Vitis vinifera VIT_12s0035g01740 dynamin GTPase [D7TGM4]

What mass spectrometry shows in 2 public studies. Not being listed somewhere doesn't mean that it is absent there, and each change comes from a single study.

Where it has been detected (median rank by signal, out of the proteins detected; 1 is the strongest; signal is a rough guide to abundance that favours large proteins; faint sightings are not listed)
• leaf petiole (Vitis vinifera with Grapevine red blotch virus)  #1100 of 4000 (1 study)
• berry mesocarp  #710 of 1400 (1 study)
• leaf petiole  #1800 of 3900 (1 study)
• young leaf (Vitis vinifera with Grapevine red blotch virus)  #1400 of 2400 (1 study)
• young leaf  #1600 of 2400 (1 study)

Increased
• Grapevine red blotch virus infection vs non-infected, in leaf petioles of field-grown Gamay grapevines: 2× (n=3)

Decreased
• veraison vs pre-veraison, in berry mesocarp of Niagara Rosada grapevine: 1.8× (n=3)
• post-veraison vs pre-veraison, in berry mesocarp of Niagara Rosada grapevine: 2.9× (n=3)
• post-veraison vs veraison, in berry mesocarp of Niagara Rosada grapevine: 1.5× (n=3)